# LTBP1 (Latent-transforming growth factor beta-binding protein 1) in Macaca mulatta

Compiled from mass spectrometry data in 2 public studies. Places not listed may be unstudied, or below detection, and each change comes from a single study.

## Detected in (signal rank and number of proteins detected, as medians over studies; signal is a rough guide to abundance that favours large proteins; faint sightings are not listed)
- fallopian tube; rank 930 of 6400 (1 study)
- carotid artery; rank 790 of 4500 (1 study)
- aortic arch; rank 840 of 4800 (1 study)
- femoral artery; rank 930 of 3500 (1 study)
- cerebrospinal fluid; rank 430 of 750 (1 study)
- ovary; rank 2300 of 4400 (1 study)
- adrenal gland; rank 3100 of 7100 (1 study)
- lung; rank 3000 of 6200 (1 study)
- stomach; rank 3100 of 6600 (1 study)
- uterus; rank 3100 of 4800 (1 study)

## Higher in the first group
- aortic arch of female rhesus macaques; elderly (23-27 years) vs juvenile (3 years): 8.5x (n=4)
- aortic arch of female rhesus macaques; elderly (23-27 years) vs young adult (7-8 years): 4.3x (n=4)
- carotid artery of female rhesus macaques; elderly (23-27 years) vs juvenile (3 years): 5.4x (n=4)
- carotid artery of female rhesus macaques; elderly (23-27 years) vs young adult (7-8 years): 4.5x (n=4)